# PA14_04510 G domain-containing protein, Pseudomonas aeruginosa

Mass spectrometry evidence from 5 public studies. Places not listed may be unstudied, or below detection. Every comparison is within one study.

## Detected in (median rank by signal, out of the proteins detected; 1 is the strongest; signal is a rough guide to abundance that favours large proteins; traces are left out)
cultured cells — no. 1300 of 2700 (4 studies, 1300 to 1900)

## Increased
6 h vs 1 h of growth — Pseudomonas aeruginosa PA14 liquid cultures — 1.8× (n=4)
10 h vs 1 h of growth — Pseudomonas aeruginosa PA14 liquid cultures — 2× (n=4)

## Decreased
nutrient-replete growth vs 48 h nitrogen starvation — Pseudomonas aeruginosa UCBPP-PA14 cells in MOPS minimal medium — 1.6× (n=4)